Title: Labeo rohita ROHU_018085 Tubulin alpha chain [A0A498NA67]

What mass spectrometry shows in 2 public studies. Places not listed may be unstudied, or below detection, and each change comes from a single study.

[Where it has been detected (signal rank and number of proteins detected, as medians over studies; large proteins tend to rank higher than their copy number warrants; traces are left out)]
intestine [#340 of 2000 (1 study)]
kidney (Labeo rohita with Edwardsiella tarda) [#240 of 660 (1 study)]
kidney [#390 of 820 (1 study)]